GY2 – Glycinin G2, Glycine max

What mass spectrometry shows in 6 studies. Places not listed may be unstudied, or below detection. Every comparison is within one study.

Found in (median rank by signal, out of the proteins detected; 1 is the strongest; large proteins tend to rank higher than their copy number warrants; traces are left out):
  miso (microbial community with Glycine max); no. 2 of 1200 (1 study)
  alternative protein food; no. 4 of 4300 (1 study)
  tofu; no. 3 of 1300 (1 study)
  seed; no. 4 of 1800 (2 studies, 2 to 5)
  tempeh (microbial community with Glycine max); no. 4 of 1100 (1 study)
  soy milk; no. 4 of 160 (1 study)
  soy sauce (microbial community with Glycine max); no. 8 of 67 (1 study)

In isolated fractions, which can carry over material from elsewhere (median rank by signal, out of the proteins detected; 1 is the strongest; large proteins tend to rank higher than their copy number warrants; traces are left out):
  seed, protein isolate; no. 4 of 220 (1 study)